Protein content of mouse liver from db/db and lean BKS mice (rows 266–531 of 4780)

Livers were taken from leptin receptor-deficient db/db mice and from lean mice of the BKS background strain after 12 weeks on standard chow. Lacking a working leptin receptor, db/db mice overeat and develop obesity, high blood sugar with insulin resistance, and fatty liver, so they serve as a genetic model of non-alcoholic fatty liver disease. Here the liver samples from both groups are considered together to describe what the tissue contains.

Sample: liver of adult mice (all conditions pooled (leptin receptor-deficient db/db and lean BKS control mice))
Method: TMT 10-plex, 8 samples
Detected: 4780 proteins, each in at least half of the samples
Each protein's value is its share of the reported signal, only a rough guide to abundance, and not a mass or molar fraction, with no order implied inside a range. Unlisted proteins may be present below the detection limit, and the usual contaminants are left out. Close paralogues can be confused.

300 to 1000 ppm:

| gene name | protein id | name |
| --- | --- | --- |
| Aadac | Q99PG0 | Arylacetamide deacetylase |
| Aadat | Q9WVM8 | Kynurenine/alpha-aminoadipate aminotransferase, mitochondrial |
| Abat | P61922 | 4-aminobutyrate aminotransferase, mitochondrial |
| Abca6 | Q8K441 | ATP-binding cassette sub-family A member 6 |
| Abce1 | P61222 | ATP-binding cassette sub-family E member 1 |
| Acacb | E9Q4Z2 | Acetyl-CoA carboxylase 2 |
| Acad10 | Q8K370 | Acyl-CoA dehydrogenase family member 10 |
| Acad11 | Q80XL6 | Acyl-CoA dehydrogenase family member 11 |
| Acad8 | Q9D7B6 | Isobutyryl-CoA dehydrogenase, mitochondrial |
| Acad9 | Q8JZN5 | Complex I assembly factor ACAD9, mitochondrial |
| Acads | Q07417 | Short-chain specific acyl-CoA dehydrogenase, mitochondrial |
| Acot12 | Q9DBK0 | Acetyl-coenzyme A thioesterase |
| Acox2 | Q9QXD1 | Peroxisomal acyl-coenzyme A oxidase 2 |
| Acsm5 | Q8BGA8 | Acyl-coenzyme A synthetase ACSM5, mitochondrial |
| Actn1 | Q7TPR4 | Alpha-actinin-1 |
| Actr3 | Q99JY9 | Actin-related protein 3 |
| Adh5 | P28474 | Alcohol dehydrogenase class-3 |
| Adk | P55264 | Adenosine kinase |
| Afdn | Q9QZQ1 | Afadin |
| Afg3l2 | Q8JZQ2 | Mitochondrial inner membrane m-AAA protease component AFG3L2 |
| Ahcyl1 | Q80SW1 | S-adenosylhomocysteine hydrolase-like protein 1 |
| Ak3 | Q9WTP7 | GTP:AMP phosphotransferase AK3, mitochondrial |
| Akr1e2 | Q9DCT1 | 1,5-anhydro-D-fructose reductase |
| Aldh3a2 | P47740 | Aldehyde dehydrogenase family 3 member A2 |
| Aldh5a1 | Q8BWF0 | Succinate-semialdehyde dehydrogenase, mitochondrial |
| Aldh6a1 | Q9EQ20 | Methylmalonate-semialdehyde/malonate-semialdehyde dehydrogenase [acylating], mitochondrial |
| Amacr | O09174 | Alpha-methylacyl-CoA racemase |
| Anxa5 | P48036 | Annexin A5 |
| Ap2m1 | P84091 | AP-2 complex subunit mu |
| Apeh | Q8R146 | Acylamino-acid-releasing enzyme |
| Apoa1 | Q00623 | Apolipoprotein A-I |
| Arcn1 | Q5XJY5 | Coatomer subunit delta |
| Asph | Q8BSY0 | Aspartyl/asparaginyl beta-hydroxylase |
| Atad3a | Q925I1 | ATPase family AAA domain-containing protein 3A |
| Atp5pd | Q9DCX2 | ATP synthase peripheral stalk subunit d, mitochondrial |
| Atp5po | Q9DB20 | ATP synthase peripheral stalk subunit OSCP, mitochondrial |
| Bckdha | P50136 | 2-oxoisovalerate dehydrogenase subunit alpha, mitochondrial |
| Bdh1 | Q80XN0 | D-beta-hydroxybutyrate dehydrogenase, mitochondrial |
| Bphl | Q8R164 | Serine hydrolase BPHL |
| Calm3/Calm2/Calm1 | P0DP28 | Calmodulin-3 |
| Ccdc47 | Q9D024 | PAT complex subunit CCDC47 |
| Cct4 | P80315 | T-complex protein 1 subunit delta |
| Cdc42bpb | Q7TT50 | Serine/threonine-protein kinase MRCK beta |
| Ces1 | Q8VCC2 | Liver carboxylesterase 1 |
| Ces2a | Q8QZR3 | Pyrethroid hydrolase Ces2a |
| Ces2e | Q8BK48 | Pyrethroid hydrolase Ces2e |
| Ces3a | Q63880 | Carboxylesterase 3A |
| Cfh | P06909 | Complement factor H |
| Cfl1 | P18760 | Cofilin-1 |
| Chchd3 | Q9CRB9 | MICOS complex subunit Mic19 |
| Chdh | Q8BJ64 | Choline dehydrogenase, mitochondrial |
| Clip1 | Q922J3 | CAP-Gly domain-containing linker protein 1 |
| Clpx | Q9JHS4 | ATP-dependent clpX-like chaperone, mitochondrial |
| Cndp2 | Q9D1A2 | Cytosolic non-specific dipeptidase |
| Col14a1 | Q80X19 | Collagen alpha-1(XIV) chain |
| Copb2 | O55029 | Coatomer subunit beta' |
| Cox4i1 | P19783 | Cytochrome c oxidase subunit 4 isoform 1, mitochondrial |
| Cox6c | Q9CPQ1 | Cytochrome c oxidase subunit 6C |
| Cp | Q61147 | Ceruloplasmin |
| Cpt1a | P97742 | Carnitine O-palmitoyltransferase 1, liver isoform |
| Crot | Q9DC50 | Peroxisomal carnitine O-octanoyltransferase |
| Ctnnb1 | Q02248 | Catenin beta-1 |
| Cyb5r3 | Q9DCN2 | NADH-cytochrome b5 reductase 3 |
| Cyp1a2 | P00186 | Cytochrome P450 1A2 |
| Cyp2a5 | P20852 | Cytochrome P450 2A5 |
| Cyp2c29 | Q64458 | Cytochrome P450 2C29 |
| Cyp2c54 | Q6XVG2 | Cytochrome P450 2C54 |
| Cyp2d10 | P24456 | Cytochrome P450 2D10 |
| Cyp2d26 | Q8CIM7 | Cytochrome P450 2D26 |
| Cyp2e1 | Q05421 | Cytochrome P450 2E1 |
| Cyp3a13 | Q64464 | Cytochrome P450 3A13 |
| Cyp4a12a | Q91WL5 | Cytochrome P450 4A12A |
| Cyp7b1 | Q60991 | Cytochrome P450 7B1 |
| Dbt | P53395 | Lipoamide acyltransferase component of branched-chain alpha-keto acid dehydrogenase complex, mitochondrial |
| Ddx1 | Q91VR5 | ATP-dependent RNA helicase DDX1 |
| Ddx46 | Q569Z5 | Probable ATP-dependent RNA helicase DDX46 |
| Ddx5 | Q61656 | Probable ATP-dependent RNA helicase DDX5 |
| Decr1 | Q9CQ62 | 2,4-dienoyl-CoA reductase [(3E)-enoyl-CoA-producing], mitochondrial |
| Dhrs1 | Q99L04 | Dehydrogenase/reductase SDR family member 1 |
| Dhtkd1 | A2ATU0 | 2-oxoadipate dehydrogenase complex component E1 |
| Dhx9 | O70133 | ATP-dependent RNA helicase A |
| Dnajc3 | Q91YW3 | DnaJ homolog subfamily C member 3 |
| Dnm1l | Q8K1M6 | Dynamin-1-like protein |
| Dpp3 | Q99KK7 | Dipeptidyl peptidase 3 |
| Dpys | Q9EQF5 | Dihydropyrimidinase |
| Eci1 | P42125 | Enoyl-CoA delta isomerase 1, mitochondrial |
| Eef1g | Q9D8N0 | Elongation factor 1-gamma |
| Egfr | Q01279 | Epidermal growth factor receptor |
| Ehd3 | Q9QXY6 | EH domain-containing protein 3 |
| Eif2s1 | Q6ZWX6 | Eukaryotic translation initiation factor 2 subunit 1 |
| Eif3b | Q8JZQ9 | Eukaryotic translation initiation factor 3 subunit B |
| Ephx1 | Q9D379 | Epoxide hydrolase 1 |
| Erc1 | Q99MI1 | ELKS/Rab6-interacting/CAST family member 1 |
| Esd | Q9R0P3 | S-formylglutathione hydrolase |
| Etfb | Q9DCW4 | Electron transfer flavoprotein subunit beta |
| Etnppl | Q8BWU8 | Ethanolamine-phosphate phospho-lyase |
| Fah | P35505 | Fumarylacetoacetase |
| FAM120A | Q6A0A9 | Constitutive coactivator of PPAR-gamma-like protein 1 |
| Farsb | Q9WUA2 | Phenylalanine--tRNA ligase beta subunit |
| Fermt2 | Q8CIB5 | Fermitin family homolog 2 |
| Fgb | Q8K0E8 | Fibrinogen beta chain |
| Fgg | Q8VCM7 | Fibrinogen gamma chain |
| Fh | P97807 | Fumarate hydratase, mitochondrial |
| Fmo1 | P50285 | Flavin-containing monooxygenase 1 |
| Fth1 | P09528 | Ferritin heavy chain |
| Gckr | Q91X44 | Glucokinase regulatory protein |
| Gk | Q64516 | Glycerol kinase |
| Glod4 | Q9CPV4 | Glyoxalase domain-containing protein 4 |
| Gls2 | Q571F8 | Glutaminase liver isoform, mitochondrial |
| Glul | P15105 | Glutamine synthetase |
| Gnmt | Q9QXF8 | Glycine N-methyltransferase |
| Got1 | P05201 | Aspartate aminotransferase, cytoplasmic |
| Gstk1 | Q9DCM2 | Glutathione S-transferase kappa 1 |
| Gstm2 | P15626 | Glutathione S-transferase Mu 2 |
| Gsto1 | O09131 | Glutathione S-transferase omega-1 |
| Gstt1 | Q64471 | Glutathione S-transferase theta-1 |
| Gstz1 | Q9WVL0 | Maleylacetoacetate isomerase |
| H2bc4/H2bc9/H2bc18/… | Q6ZWY9 | Histone H2B type 1-C/E/G |
| H4c1 | P62806 | Histone H4 |
| Haao | Q78JT3 | 3-hydroxyanthranilate 3,4-dioxygenase |
| Hagh | Q99KB8 | Hydroxyacylglutathione hydrolase, mitochondrial |
| Hbb-b1 | P02088 | Hemoglobin subunit beta-1 |
| Hdgf | P51859 | Hepatoma-derived growth factor |
| Hibch | Q8QZS1 | 3-hydroxyisobutyryl-CoA hydrolase, mitochondrial |
| Hnrnpa2b1 | O88569 | Heterogeneous nuclear ribonucleoproteins A2/B1 |
| Hnrnpm | Q9D0E1 | Heterogeneous nuclear ribonucleoprotein M |
| Hp | Q61646 | Haptoglobin |
| Hpx | Q91X72 | Hemopexin |
| Hsdl2 | Q2TPA8 | Hydroxysteroid dehydrogenase-like protein 2 |
| Hsp90aa1 | P07901 | Heat shock protein HSP 90-alpha |
| Hspa1b/Hspa1a | P17879 | Heat shock 70 kDa protein 1B |
| Hspg2 | Q05793 | Basement membrane-specific heparan sulfate proteoglycan core protein |
| Hsph1 | Q61699 | Heat shock protein 105 kDa |
| Hyou1 | Q9JKR6 | Hypoxia up-regulated protein 1 |
| Iars1 | Q8BU30 | Isoleucine--tRNA ligase, cytoplasmic |
| Iars2 | Q8BIJ6 | Isoleucine--tRNA ligase, mitochondrial |
| Inmt | P40936 | Indolethylamine N-methyltransferase |
| Iqgap1 | Q9JKF1 | Ras GTPase-activating-like protein IQGAP1 |
| Ivd | Q9JHI5 | Isovaleryl-CoA dehydrogenase, mitochondrial |
| Kars1 | Q99MN1 | Lysine--tRNA ligase |
| Keg1 | Q9DCY0 | Glycine N-acyltransferase-like protein Keg1 |
| Khk | P97328 | Ketohexokinase |
| Kif5b | Q61768 | Kinesin-1 heavy chain |
| Kmo | Q91WN4 | Kynurenine 3-monooxygenase |
| Kng1 | O08677 | Kininogen-1 |
| Kpnb1 | P70168 | Importin subunit beta-1 |
| Lars1 | Q8BMJ2 | Leucine--tRNA ligase, cytoplasmic |
| Ldha | P06151 | L-lactate dehydrogenase A chain |
| Ldhd | Q7TNG8 | Probable D-lactate dehydrogenase, mitochondrial |
| Lman1 | Q9D0F3 | Protein ERGIC-53 |
| Lmna | P48678 | Prelamin-A/C |
| Lonp2 | Q9DBN5 | Lon protease homolog 2, peroxisomal |
| Man2a1 | P27046 | Alpha-mannosidase 2 |
| Manf | Q9CXI5 | Mesencephalic astrocyte-derived neurotrophic factor |
| Mars1 | Q68FL6 | Methionine--tRNA ligase, cytoplasmic |
| Mccc2 | Q3ULD5 | Methylcrotonoyl-CoA carboxylase beta chain, mitochondrial |
| Mdh1 | P14152 | Malate dehydrogenase, cytoplasmic |
| Mup17 | B5X0G2 | Major urinary protein 17 |
| Mvp | Q9EQK5 | Major vault protein |
| Myo18a | Q9JMH9 | Unconventional myosin-XVIIIa |
| Ncl | P09405 | Nucleolin |
| Ndrg2 | Q9QYG0 | Protein NDRG2 |
| Ndufa9 | Q9DC69 | NADH dehydrogenase [ubiquinone] 1 alpha subcomplex subunit 9, mitochondrial |
| Ndufs2 | Q91WD5 | NADH dehydrogenase [ubiquinone] iron-sulfur protein 2, mitochondrial |
| Ndufv1 | Q91YT0 | NADH dehydrogenase [ubiquinone] flavoprotein 1, mitochondrial |
| Nit2 | Q9JHW2 | Omega-amidase NIT2 |
| Nop56 | Q9D6Z1 | Nucleolar protein 56 |
| Nploc4 | P60670 | Nuclear protein localization protein 4 homolog |
| Nsf | P46460 | Vesicle-fusing ATPase |
| Nsun2 | Q1HFZ0 | RNA cytosine C(5)-methyltransferase NSUN2 |
| Nudc | O35685 | Nuclear migration protein nudC |
| Numa1 | E9Q7G0 | Nuclear mitotic apparatus protein 1 |
| Ola1 | Q9CZ30 | Obg-like ATPase 1 |
| Pa2g4 | P50580 | Proliferation-associated protein 2G4 |
| Pabpc1 | P29341 | Polyadenylate-binding protein 1 |
| Pah | P16331 | Phenylalanine-4-hydroxylase |
| Paics | Q9DCL9 | Bifunctional phosphoribosylaminoimidazole carboxylase/phosphoribosylaminoimidazole succinocarboxamide synthetase |
| Papss2 | O88428 | Bifunctional 3'-phosphoadenosine 5'-phosphosulfate synthase 2 |
| Park7 | Q99LX0 | Parkinson disease protein 7 homolog |
| Pdha1 | P35486 | Pyruvate dehydrogenase E1 component subunit alpha, somatic form, mitochondrial |
| Pdhb | Q9D051 | Pyruvate dehydrogenase E1 component subunit beta, mitochondrial |
| Pdia5 | Q921X9 | Protein disulfide-isomerase A5 |
| Pdzk1 | Q9JIL4 | Na(+)/H(+) exchange regulatory cofactor NHE-RF3 |
| Pebp1 | P70296 | Phosphatidylethanolamine-binding protein 1 |
| Pgam1 | Q9DBJ1 | Phosphoglycerate mutase 1 |
| Pgd | Q9DCD0 | 6-phosphogluconate dehydrogenase, decarboxylating |
| Phb1 | P67778 | Prohibitin 1 |
| Phb2 | O35129 | Prohibitin-2 |
| Phyh | O35386 | Phytanoyl-CoA dioxygenase, peroxisomal |
| Pipox | Q9D826 | Peroxisomal sarcosine oxidase |
| Pitpnb | P53811 | Phosphatidylinositol transfer protein beta isoform |
| Pkm | P52480 | Pyruvate kinase PKM |
| Plin2 | P43883 | Perilipin-2 |
| Pls3 | Q99K51 | Plastin-3 |
| Pmpca | Q9DC61 | Mitochondrial-processing peptidase subunit alpha |
| Pnp | P23492 | Purine nucleoside phosphorylase |
| Pnpt1 | Q8K1R3 | Polyribonucleotide nucleotidyltransferase 1, mitochondrial |
| Prep | Q9QUR6 | Prolyl endopeptidase |
| Prodh | Q9WU79 | Proline dehydrogenase 1, mitochondrial |
| Prpf8 | Q99PV0 | Pre-mRNA-processing-splicing factor 8 |
| Psma6 | Q9QUM9 | Proteasome subunit alpha type-6 |
| Psmc1 | P62192 | 26S proteasome regulatory subunit 4 |
| Psmc5 | P62196 | 26S proteasome regulatory subunit 8 |
| Psmd1 | Q3TXS7 | 26S proteasome non-ATPase regulatory subunit 1 |
| Psmd11 | Q8BG32 | 26S proteasome non-ATPase regulatory subunit 11 |
| Psmd13 | Q9WVJ2 | 26S proteasome non-ATPase regulatory subunit 13 |
| Psmd3 | P14685 | 26S proteasome non-ATPase regulatory subunit 3 |
| Ptcd3 | Q14C51 | Small ribosomal subunit protein mS39 |
| Q91V76 | Q91V76 | Ester hydrolase C11orf54 homolog |
| Qars1 | Q8BML9 | Glutamine--tRNA ligase |
| Rab7a | P51150 | Ras-related protein Rab-7a |
| Rars1 | Q9D0I9 | Arginine--tRNA ligase, cytoplasmic |
| Rdh16 | O54909 | Retinol dehydrogenase 16 |
| Rmdn3 | Q3UJU9 | Regulator of microtubule dynamics protein 3 |
| Rnf213 | E9Q555 | E3 ubiquitin-protein ligase RNF213 |
| Rock1 | P70335 | Rho-associated protein kinase 1 |
| Rpl17 | Q9CPR4 | Large ribosomal subunit protein uL22 |
| Rpl3 | P27659 | Large ribosomal subunit protein uL3 |
| Rps3 | P62908 | Small ribosomal subunit protein uS3 |
| Rps3a | P97351 | Small ribosomal subunit protein eS1 |
| Rtcb | Q99LF4 | RNA-splicing ligase RtcB homolog |
| Samhd1 | Q60710 | Deoxynucleoside triphosphate triphosphohydrolase SAMHD1 |
| Sdhb | Q9CQA3 | Succinate dehydrogenase [ubiquinone] iron-sulfur subunit, mitochondrial |
| Sec14l2 | Q99J08 | SEC14-like protein 2 |
| Sec23a | Q01405 | Protein transport protein Sec23A |
| Sec63 | Q8VHE0 | Translocation protein SEC63 homolog |
| Serpinb1a | Q9D154 | Leukocyte elastase inhibitor A |
| Sf3a1 | Q8K4Z5 | Splicing factor 3A subunit 1 |
| Sfpq | Q8VIJ6 | Splicing factor, proline- and glutamine-rich |
| Shmt1 | P50431 | Serine hydroxymethyltransferase, cytosolic |
| Slc25a10 | Q9QZD8 | Mitochondrial dicarboxylate carrier |
| Slc25a15 | Q9WVD5 | Mitochondrial ornithine transporter 1 |
| Slc25a20 | Q9Z2Z6 | Mitochondrial carnitine/acylcarnitine carrier protein |
| Smc1a | Q9CU62 | Structural maintenance of chromosomes protein 1A |
| Snrnp200 | Q6P4T2 | U5 small nuclear ribonucleoprotein 200 kDa helicase |
| Snx2 | Q9CWK8 | Sorting nexin-2 |
| Sod2 | P09671 | Superoxide dismutase [Mn], mitochondrial |
| Sorbs2 | Q3UTJ2 | Sorbin and SH3 domain-containing protein 2 |
| Spr | Q64105 | Sepiapterin reductase |
| Ssb | P32067 | Lupus La protein homolog |
| Strap | Q9Z1Z2 | Serine-threonine kinase receptor-associated protein |
| Stt3a | P46978 | Dolichyl-diphosphooligosaccharide--protein glycosyltransferase subunit STT3A |
| Suclg1 | Q9WUM5 | Succinate--CoA ligase [ADP/GDP-forming] subunit alpha, mitochondrial |
| Sult1d1 | Q3UZZ6 | Sulfotransferase 1 family member D1 |
| Syncrip | Q7TMK9 | Heterogeneous nuclear ribonucleoprotein Q |
| Taldo1 | Q93092 | Transaldolase |
| Tcp1 | P11983 | T-complex protein 1 subunit alpha |
| Timm13 | P62075 | Mitochondrial import inner membrane translocase subunit Tim13 |
| Timm44 | O35857 | Mitochondrial import inner membrane translocase subunit TIM44 |
| Tjp1 | P39447 | Tight junction protein 1 |
| Tomm70 | Q9CZW5 | Mitochondrial import receptor subunit TOM70 |
| Top2b | Q64511 | DNA topoisomerase 2-beta |
| Tpi1 | P17751 | Triosephosphate isomerase |
| Ttc39c | Q8VE09 | Tetratricopeptide repeat protein 39C |
| Tubb4b/Tubb4a | P68372 | Tubulin beta-4B chain |
| Ubr4 | A2AN08 | E3 ubiquitin-protein ligase UBR4 |
| Ugdh | O70475 | UDP-glucose 6-dehydrogenase |
| Ugp2 | Q91ZJ5 | UTP--glucose-1-phosphate uridylyltransferase |
| Ugt2b17 | P17717 | UDP-glucuronosyltransferase 2B17 |
| Upf1 | Q9EPU0 | Regulator of nonsense transcripts 1 |
| Vdac2 | Q60930 | Non-selective voltage-gated ion channel VDAC2 |
| Vim | P20152 | Vimentin |
| Wdr1 | O88342 | WD repeat-containing protein 1 |
| Xylb | Q3TNA1 | Xylulose kinase |
| Yars1 | Q91WQ3 | Tyrosine--tRNA ligase, cytoplasmic |
| Ywhaz | P63101 | 14-3-3 protein zeta/delta |